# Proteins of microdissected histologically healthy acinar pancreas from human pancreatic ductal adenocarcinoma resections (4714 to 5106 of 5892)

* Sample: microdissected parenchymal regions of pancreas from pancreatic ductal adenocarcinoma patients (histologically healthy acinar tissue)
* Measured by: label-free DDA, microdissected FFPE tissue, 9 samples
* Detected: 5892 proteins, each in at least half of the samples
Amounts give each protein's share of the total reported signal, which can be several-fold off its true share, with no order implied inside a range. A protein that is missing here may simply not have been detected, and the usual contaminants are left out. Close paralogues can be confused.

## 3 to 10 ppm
gene_name,protein_name
ACE,Angiotensin-converting enzyme
ACP6,Lysophosphatidic acid phosphatase type 6
AFG2B,ATPase family gene 2 protein homolog B
ALG10,"Dol-P-Glc:Glc(2)Man(9)GlcNAc(2)-PP-Dol alpha-1,2-glucosyltransferase"
AMDHD2,N-acetylglucosamine-6-phosphate deacetylase
ARHGAP4,Rho GTPase-activating protein 4
ATRX,Transcriptional regulator ATRX
BAZ1B,Tyrosine-protein kinase BAZ1B
BCCIP,BRCA2 and CDKN1A-interacting protein
CAMP,Cathelicidin antimicrobial peptide
CD82,CD82 antigen
CDK2,Cyclin-dependent kinase 2
CERS4,Ceramide synthase 4
CHRD,Chordin
COL8A1,Collagen alpha-1(VIII) chain
COX15,Heme A synthase COX15
CTNNAL1,Alpha-catulin
CYB561,Transmembrane ascorbate-dependent reductase CYB561
DERL3,Derlin-3
DIP2A,Disco-interacting protein 2 homolog A
FAM81A,Protein FAM81A
FCHO2,F-BAR domain only protein 2
FER1L4,Fer-1-like protein 4
FXR2,RNA-binding protein FXR2
GNAO1,Guanine nucleotide-binding protein G(o) subunit alpha
HDAC2,Histone deacetylase 2
HMGN2,Non-histone chromosomal protein HMG-17
HSF1,Heat shock factor protein 1
IDI1,Isopentenyl-diphosphate Delta-isomerase 1
IFT25,Intraflagellar transport protein 25 homolog
INTS5,Integrator complex subunit 5
IWS1,Protein IWS1 homolog
JAGN1,Protein jagunal homolog 1
LDLRAP1,Low density lipoprotein receptor adapter protein 1
MAP4K4,Mitogen-activated protein kinase kinase kinase kinase 4
MCM9,DNA helicase MCM9
MUC16,Mucin-16
NR2F2,COUP transcription factor 2
NRAS,GTPase NRas
OSBPL10,Oxysterol-binding protein-related protein 10
PDE5A,"cGMP-specific 3',5'-cyclic phosphodiesterase"
PHYHIPL,Phytanoyl-CoA hydroxylase-interacting protein-like
PI16,Peptidase inhibitor 16
PM20D2,Xaa-Arg dipeptidase
POLB,DNA polymerase beta
PTGR3,Prostaglandin reductase 3
RAB19,Ras-related protein Rab-19
RTF1,RNA polymerase-associated protein RTF1 homolog
SERPINB7,Serpin B7
SLCO2A1,Solute carrier organic anion transporter family member 2A1
SMYD3,Histone-lysine N-methyltransferase SMYD3
SREK1,Splicing regulatory glutamine/lysine-rich protein 1
TEX264,Testis-expressed protein 264
TIMMDC1,"Complex I assembly factor TIMMDC1, mitochondrial"
TRMT1,tRNA (guanine(26)-N(2))-dimethyltransferase
VPS13A,Intermembrane lipid transfer protein VPS13A
ZC3H13,Zinc finger CCCH domain-containing protein 13
ZC3H4,Zinc finger CCCH domain-containing protein 4

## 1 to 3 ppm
gene,description
AASS,"Alpha-aminoadipic semialdehyde synthase, mitochondrial"
ABCB8,Mitochondrial potassium channel ATP-binding subunit
ACTN3,Alpha-actinin-3
ADAM17,Disintegrin and metalloproteinase domain-containing protein 17
ADNP,Activity-dependent neuroprotector homeobox protein
ADPRH,ADP-ribosylhydrolase ARH1
AFAP1L2,Actin filament-associated protein 1-like 2
AGO3,Protein argonaute-3
AGPAT1,1-acyl-sn-glycerol-3-phosphate acyltransferase alpha
AKAP1,"A-kinase anchor protein 1, mitochondrial"
ALG12,"Dol-P-Man:Man(7)GlcNAc(2)-PP-Dol alpha-1,6-mannosyltransferase"
ALPG,"Alkaline phosphatase, germ cell type"
AMFR,E3 ubiquitin-protein ligase AMFR
AMPD3,AMP deaminase 3
AMY1A,Alpha-amylase 1
ANKHD1,Ankyrin repeat and KH domain-containing protein 1
ANKRD13A,Ankyrin repeat domain-containing protein 13A
AP3M2,AP-3 complex subunit mu-2
APOL1,Apolipoprotein L1
ARHGAP27,Rho GTPase-activating protein 27
ARHGAP8,Rho GTPase-activating protein 8
AS3MT,Arsenite methyltransferase
ATG9A,Autophagy-related protein 9A
ATOX1,Copper transport protein ATOX1
ATP6V0A2,V-type proton ATPase 116 kDa subunit a 2
ATPAF1,ATP synthase mitochondrial F1 complex assembly factor 1
ATXN2,Ataxin-2
B3GAT3,Galactosylgalactosylxylosylprotein 3-beta-glucuronosyltransferase 3
BABAM2,BRISC and BRCA1-A complex member 2
BIN3,Bridging integrator 3
BNIP3,BCL2/adenovirus E1B 19 kDa protein-interacting protein 3
BPTF,Nucleosome-remodeling factor subunit BPTF
BTAF1,TATA-binding protein-associated factor 172
C11orf96,Uncharacterized protein C11orf96
C19orf25,UPF0449 protein C19orf25
CADPS2,Calcium-dependent secretion activator 2
CAMSAP3,Calmodulin-regulated spectrin-associated protein 3
CCDC51,Mitochondrial potassium channel
CCN2,CCN family member 2
CCNK,Cyclin-K
CD276,CD276 antigen
CD99,CD99 antigen
CDC40,Pre-mRNA-processing factor 17
CDC42BPA,Serine/threonine-protein kinase MRCK alpha
CDC42EP5,Cdc42 effector protein 5
CDK18,Cyclin-dependent kinase 18
CDK4,Cyclin-dependent kinase 4
CDKN2AIPNL,CDKN2AIP N-terminal-like protein
CELF2,CUGBP Elav-like family member 2
CEP170,Centrosomal protein of 170 kDa
CHAMP1,Chromosome alignment-maintaining phosphoprotein 1
CHD1L,Chromodomain-helicase-DNA-binding protein 1-like
CHMP4C,Charged multivesicular body protein 4c
CHST14,Carbohydrate sulfotransferase 14
CIAO1,Probable cytosolic iron-sulfur protein assembly protein CIAO1
CLCA4,Calcium-activated chloride channel regulator 4
CMTR1,Cap-specific mRNA (nucleoside-2'-O-)-methyltransferase 1
CNNM4,Metal transporter CNNM4
CNOT6L,CCR4-NOT transcription complex subunit 6-like
CNRIP1,CB1 cannabinoid receptor-interacting protein 1
COL7A1,Collagen alpha-1(VII) chain
COLEC12,Collectin-12
COQ3,"Ubiquinone biosynthesis O-methyltransferase, mitochondrial"
COX17,Cytochrome c oxidase copper chaperone
COX6A1,"Cytochrome c oxidase subunit 6A1, mitochondrial"
COX7A1,"Cytochrome c oxidase subunit 7A1, mitochondrial"
COX7A2L,"Cytochrome c oxidase subunit 7A2-like, mitochondrial"
CPM,Carboxypeptidase M
CSNK1D,Casein kinase I isoform delta
CTCF,Transcriptional repressor CTCF
CTDNEP1,CTD nuclear envelope phosphatase 1
CWC15,Spliceosome-associated protein CWC15 homolog
CXCL12,Stromal cell-derived factor 1
CYTH2,Cytohesin-2
DAB2IP,Disabled homolog 2-interacting protein
DCAF7,DDB1- and CUL4-associated factor 7
DCTN6,Dynactin subunit 6
DHRS9,Dehydrogenase/reductase SDR family member 9
DHX57,Putative ATP-dependent RNA helicase DHX57
DIMT1,Dimethyladenosine transferase
DNAH9,Dynein axonemal heavy chain 9
DNAJB6,DnaJ homolog subfamily B member 6
DNAJC5,DnaJ homolog subfamily C member 5
DOLK,Dolichol kinase
DPH2,2-(3-amino-3-carboxypropyl)histidine synthase subunit 2
DPY19L1,Protein C-mannosyl-transferase DPY19L1
DR1,Protein Dr1
DUSP12,Dual specificity protein phosphatase 12
DYNLT1,Dynein light chain Tctex-type 1
ELOA,Elongin-A
ELOVL1,Very long chain fatty acid elongase 1
ENO3,Beta-enolase
ERCC5,DNA excision repair protein ERCC-5
ERN2,Serine/threonine-protein kinase/endoribonuclease IRE2
EXOSC7,Exosome complex component RRP42
F8A1,40-kDa huntingtin-associated protein
FAM120B,Constitutive coactivator of peroxisome proliferator-activated receptor gamma
FAM3B,Protein FAM3B
FBLN7,Fibulin-7
FDX1,"Adrenodoxin, mitochondrial"
FGFR4,Fibroblast growth factor receptor 4
FGL1,Fibrinogen-like protein 1
FGL2,Fibroleukin
FHOD1,FH1/FH2 domain-containing protein 1
FIG4,Polyphosphoinositide phosphatase
FUT2,"Galactoside alpha-(1,2)-fucosyltransferase 2"
FXN,"Frataxin, mitochondrial"
GAN,Gigaxonin
GHRL,Appetite-regulating hormone
GLA,Alpha-galactosidase A
GNG7,Guanine nucleotide-binding protein G(I)/G(S)/G(O) subunit gamma-7
GOLGA7,Golgin subfamily A member 7
GPALPP1,GPALPP motifs-containing protein 1
GRB7,Growth factor receptor-bound protein 7
GSPT2,Eukaryotic peptide chain release factor GTP-binding subunit ERF3B
GTF2F2,General transcription factor IIF subunit 2
GTF3C1,General transcription factor 3C polypeptide 1
GTF3C3,General transcription factor 3C polypeptide 3
GTPBP10,GTP-binding protein 10
GTPBP3,"5-taurinomethyluridine-[tRNA] synthase subunit GTPB3, mitochondrial"
GTPBP6,Putative GTP-binding protein 6
HABP2,Factor VII-activating protease
HAT1,Histone acetyltransferase type B catalytic subunit
HDAC3,Histone deacetylase 3
HGH1,Protein HGH1 homolog
HLA-E,"HLA class I histocompatibility antigen, alpha chain E"
HLA-H,"Putative HLA class I histocompatibility antigen, alpha chain H"
HMGB3,High mobility group protein B3
HPF1,Histone PARylation factor 1
IFI44L,Interferon-induced protein 44-like
IFIT2,Interferon-induced protein with tetratricopeptide repeats 2
IGFBP4,Insulin-like growth factor-binding protein 4
IGHV4-30-2,Immunoglobulin heavy variable 4-30-2
IGHV4-4,Immunoglobulin heavy variable 4-4
IGHV5-10-1,Immunoglobulin heavy variable 5-10-1
IGKV3D-15,Immunoglobulin kappa variable 3D-15
INTS7,Integrator complex subunit 7
INTS9,Integrator complex subunit 9
IQCB1,IQ calmodulin-binding motif-containing protein 1
IRAG1,"Inositol 1,4,5-triphosphate receptor associated 1"
IRAK1,Interleukin-1 receptor-associated kinase 1
ISCU,Iron-sulfur cluster assembly enzyme ISCU
ITFG1,T-cell immunomodulatory protein
ITSN2,Intersectin-2
JUND,Transcription factor JunD
KDELR1,ER lumen protein-retaining receptor 1
KDM5D,Lysine-specific demethylase 5D
KIFAP3,Kinesin-associated protein 3
LARP1B,La-related protein 1B
LETMD1,LETM1 domain-containing protein 1
LIMD1,LIM domain-containing protein 1
LLGL1,Lethal(2) giant larvae protein homolog 1
LOX,Protein-lysine 6-oxidase
LOXL4,Lysyl oxidase homolog 4
LPIN1,Phosphatidate phosphatase LPIN1
LRCH3,DISP complex protein LRCH3
LRSAM1,E3 ubiquitin-protein ligase LRSAM1
MACO1,Macoilin
MAP7D1,MAP7 domain-containing protein 1
MAPRE3,Microtubule-associated protein RP/EB family member 3
MEIS1,Homeobox protein Meis1
MEPCE,7SK snRNA methylphosphate capping enzyme
METTL13,eEF1A lysine and N-terminal methyltransferase
METTL14,N(6)-adenosine-methyltransferase non-catalytic subunit METTL14
METTL17,"Ribosome assembly protein METTL17, mitochondrial"
MINPP1,Multiple inositol polyphosphate phosphatase 1
MOSPD2,Motile sperm domain-containing protein 2
MPG,DNA-3-methyladenine glycosylase
MRPS18A,Large ribosomal subunit protein mL66
MRPS21,Small ribosomal subunit protein bS21m
MST1,Hepatocyte growth factor-like protein
MST1R,Macrophage-stimulating protein receptor
MTA3,Metastasis-associated protein MTA3
MTFR1L,Mitochondrial fission regulator 1-like
MTMR9,Myotubularin-related protein 9
MTUS1,Microtubule-associated tumor suppressor 1
MUC13,Mucin-13
NBEAL1,Neurobeachin-like protein 1
NCBP3,Nuclear cap-binding protein subunit 3
NDUFAF3,NADH dehydrogenase [ubiquinone] 1 alpha subcomplex assembly factor 3
NEFL,Neurofilament light polypeptide
NELFE,Negative elongation factor E
NMES1,Normal mucosa of esophagus-specific gene 1 protein
NMT2,Glycylpeptide N-tetradecanoyltransferase 2
NOL6,Nucleolar protein 6
NOL7,U3 small nucleolar RNA-associated protein NOL7
NOP53,Ribosome biogenesis protein NOP53
NOSIP,Nitric oxide synthase-interacting protein
NPR3,Atrial natriuretic peptide receptor 3
NSUN5,28S rRNA (cytosine-C(5))-methyltransferase
NT5E,5'-nucleotidase
NUDT12,NAD-capped RNA hydrolase NUDT12
ORC5,Origin recognition complex subunit 5
OTULINL,Inactive ubiquitin thioesterase OTULINL
OXR1,Oxidation resistance protein 1
PABPC1L,Polyadenylate-binding protein 1-like
PADI2,Protein-arginine deiminase type-2
PAF1,RNA polymerase II-associated factor 1 homolog
PALMD,Palmdelphin
PATL1,Protein PAT1 homolog 1
PBX3,Pre-B-cell leukemia transcription factor 3
PCTP,Phosphatidylcholine transfer protein
PDE6D,"Retinal rod rhodopsin-sensitive cGMP 3',5'-cyclic phosphodiesterase subunit delta"
PDK1,"[Pyruvate dehydrogenase (acetyl-transferring)] kinase isozyme 1, mitochondrial"
PDZD8,PDZ domain-containing protein 8
PEX14,Peroxisomal membrane protein PEX14
PGC,Gastricsin
PHF2,Lysine-specific demethylase PHF2
PHF5A,PHD finger-like domain-containing protein 5A
PIGU,GPI-anchor transamidase component PIGU
PIH1D1,PIH1 domain-containing protein 1
PIK3R1,Phosphatidylinositol 3-kinase regulatory subunit alpha
PIR,Pirin
PLA2G2A,"Phospholipase A2, membrane associated"
PLEK,Pleckstrin
POLG2,DNA polymerase subunit gamma-2
POLR2M,"DNA-directed RNA polymerase II subunit GRINL1A, isoforms 4/5"
POP1,Ribonucleases P/MRP protein subunit POP1
PPP1R14A,Protein phosphatase 1 regulatory subunit 14A
PPY,Pancreatic polypeptide prohormone
PRG2,Bone marrow proteoglycan
PRG3,Proteoglycan 3
PRKAB1,5'-AMP-activated protein kinase subunit beta-1
PRPF39,Pre-mRNA-processing factor 39
PRRC2A,Protein PRRC2A
PSME4,Proteasome activator complex subunit 4
PTRH1,Peptidyl-tRNA hydrolase
PXDC1,PX domain-containing protein 1
RAB11FIP5,Rab11 family-interacting protein 5
RAB12,Ras-related protein Rab-12
RAB31,Ras-related protein Rab-31
RANBP9,Ran-binding protein 9
RARRES1,Retinoic acid receptor responder protein 1
RBBP5,Retinoblastoma-binding protein 5
RBM27,RNA-binding protein 27
REG4,Regenerating islet-derived protein 4
RILPL1,RILP-like protein 1
RMC1,Regulator of MON1-CCZ1 complex
RNF113A,E3 ubiquitin-protein ligase RNF113A
RNF14,E3 ubiquitin-protein ligase RNF14
RNF214,RING finger protein 214
RPA3,Replication protein A 14 kDa subunit
RPAP1,RNA polymerase II-associated protein 1
RPL3L,Ribosomal protein uL3-like
RPRD2,Regulation of nuclear pre-mRNA domain-containing protein 2
RPS4Y1,"Small ribosomal subunit protein eS4, Y isoform 1"
RRM1,Ribonucleoside-diphosphate reductase large subunit
RRP8,Ribosomal RNA-processing protein 8
SAA1,Serum amyloid A-1 protein
SCARF2,Scavenger receptor class F member 2
SDR9C7,Short-chain dehydrogenase/reductase family 9C member 7
SH3PXD2A,SH3 and PX domain-containing protein 2A
SHARPIN,Sharpin
SIPA1L1,Signal-induced proliferation-associated 1-like protein 1
SLC1A5,Neutral amino acid transporter B(0)
SLC25A46,Mitochondrial outer membrane protein SLC25A46
SLC29A1,Equilibrative nucleoside transporter 1
SLC41A1,Solute carrier family 41 member 1
SLC4A1AP,Kanadaptin
SLC5A1,Sodium/glucose cotransporter 1
SLC67A1,Solute carrier family 67 member A1
SMG6,Telomerase-binding protein EST1A
SMPD2,Sphingomyelin phosphodiesterase 2
SNX33,Sorting nexin-33
SORT1,Sortilin
SPAG7,Sperm-associated antigen 7
SPARCL1,SPARC-like protein 1
SPINT2,Kunitz-type protease inhibitor 2
SPTBN4,"Spectrin beta chain, non-erythrocytic 4"
SRCIN1,SRC kinase signaling inhibitor 1
SRR,Serine racemase
STIM2,Stromal interaction molecule 2
STK11IP,Serine/threonine-protein kinase 11-interacting protein
STK4,Serine/threonine-protein kinase 4
STX16,Syntaxin-16
SUGP2,SURP and G-patch domain-containing protein 2
SUZ12,Polycomb protein SUZ12
SYNE3,Nesprin-3
TACO1,Translational activator of cytochrome c oxidase 1
TAF7,Transcription initiation factor TFIID subunit 7
TANC1,Protein TANC1
TCAF1,TRPM8 channel-associated factor 1
TDP2,Tyrosyl-DNA phosphodiesterase 2
TFCP2,Alpha-globin transcription factor CP2
TGFB1,Transforming growth factor beta-1 proprotein
THOC3,THO complex subunit 3
THOC5,THO complex subunit 5
THTPA,Thiamine-triphosphatase
THUMPD3,tRNA (guanine(6)-N(2))-methyltransferase THUMP3
TIA1,Cytotoxic granule associated RNA binding protein TIA1
TIMM10,Mitochondrial import inner membrane translocase subunit Tim10
TMEM163,Transmembrane protein 163
TMEM177,Transmembrane protein 177
TMEM192,Transmembrane protein 192
TMOD2,Tropomodulin-2
TNFAIP8,Tumor necrosis factor alpha-induced protein 8
TNIP1,TNFAIP3-interacting protein 1
TOMM7,Mitochondrial import receptor subunit TOM7 homolog
TPBG,Trophoblast glycoprotein
TRAF6,TNF receptor-associated factor 6
TRAPPC4,Trafficking protein particle complex subunit 4
TRPT1,tRNA 2'-phosphotransferase 1
TSR1,Pre-rRNA-processing protein TSR1 homolog
TTC39B,Tetratricopeptide repeat protein 39B
TTC7B,Tetratricopeptide repeat protein 7B
TUBB2B,Tubulin beta-2B chain
TUFT1,Tuftelin
TXLNG,Gamma-taxilin
TXN2,"Thioredoxin, mitochondrial"
UBAC2,Ubiquitin-associated domain-containing protein 2
UBE2E3,Ubiquitin-conjugating enzyme E2 E3
UBE2H,Ubiquitin-conjugating enzyme E2 H
UBE2R2,Ubiquitin-conjugating enzyme E2 R2
UBE4B,Ubiquitin conjugation factor E4 B
UNC13B,Protein unc-13 homolog B
UNC13D,Protein unc-13 homolog D
UNC93B1,Protein unc-93 homolog B1
USP8,Ubiquitin carboxyl-terminal hydrolase 8
UTP14A,U3 small nucleolar RNA-associated protein 14 homolog A
UTP3,Something about silencing protein 10
VARS2,"Valine--tRNA ligase, mitochondrial"
VMA22,Vacuolar ATPase assembly protein VMA22
VPS26C,Vacuolar protein sorting-associated protein 26C
VPS41,Vacuolar protein sorting-associated protein 41 homolog
VRK2,Serine/threonine-protein kinase VRK2
VSIG1,V-set and immunoglobulin domain-containing protein 1
WDR45B,WD repeat domain phosphoinositide-interacting protein 3
WDR70,WD repeat-containing protein 70
WIPF1,WAS/WASL-interacting protein family member 1
WTAP,Pre-mRNA-splicing regulator WTAP
YIPF3,Protein YIPF3
ZC3HC1,Zinc finger C3HC-type protein 1
ZFP91,E3 ubiquitin-protein ligase ZFP91
ZNF593,Zinc finger protein 593
ZNF638,Zinc finger protein 638